**MCA23.20 – AT5g47860/MCA23_20 in Arabidopsis thaliana**

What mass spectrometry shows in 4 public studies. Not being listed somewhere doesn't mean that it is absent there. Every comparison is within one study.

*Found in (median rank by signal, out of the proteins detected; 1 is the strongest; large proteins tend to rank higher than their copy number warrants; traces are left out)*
* whole plant [no. 3700 of 10000 (1 study)]
* seedling [no. 3300 of 6800 (1 study)]
* seed [no. 5400 of 7800 (1 study)]

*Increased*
* iron deficiency vs control — rosette leaves of hydroponically grown Arabidopsis thaliana Col-0 plants — 1.9-fold (n=4)